Zymomonas mobilis Flagellar motor switch protein FliM (ZMO0643)

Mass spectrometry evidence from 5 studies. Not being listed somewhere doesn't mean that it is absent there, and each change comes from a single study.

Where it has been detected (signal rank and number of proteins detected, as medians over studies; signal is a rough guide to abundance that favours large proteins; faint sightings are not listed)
* cultured cells; #960 of 1500 (5 studies, 830 to 1100)

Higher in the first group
* minimal vs rich medium, anaerobic, stationary phase — Zymomonas mobilis ZM4 cells grown in minimal medium with glucose vs Zymomonas mobilis ZM4 cells grown in rich medium with glucose — 1.7-fold (n=3)

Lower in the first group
* 100% hydrolysate vs minimal medium — Zymomonas mobilis ZM4 cultures grown anaerobically — 2.2-fold (n=3)
* 0.15 M isobutanol vs untreated minimal medium — Zymomonas mobilis ZM4 cultures grown anaerobically — 1.9-fold (n=4)